Pyruvate dehydrogenase phosphatase regulatory subunit, mitochondrial (pdpr), Danio rerio [E7FC79]

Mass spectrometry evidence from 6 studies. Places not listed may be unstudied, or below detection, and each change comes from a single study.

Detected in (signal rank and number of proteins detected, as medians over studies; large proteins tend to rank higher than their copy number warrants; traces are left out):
- ventricle | no. 990 of 5000 (1 study)
- atrium | no. 1300 of 5300 (1 study)
- larval trunk | no. 1700 of 5700 (1 study)
- liver | no. 1700 of 5200 (1 study)
- sperm | no. 1600 of 4700 (1 study)
- embryo | no. 2400 of 3800 (1 study)

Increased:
- zebrafish PAC2 embryonic cell line cultured cells | day 14 (stationary phase) vs day 8 (exponential phase) | 1.9x (n=4)
- zebrafish PAC2 embryonic cell line cultured cells | day 28 (late stationary phase) vs day 4 (early exponential phase) | 2.3x (n=3)
- zebrafish PAC2 embryonic cell line cultured cells | day 18 (early stationary phase) vs day 7 (mid-exponential phase) | 1.7x (n=3)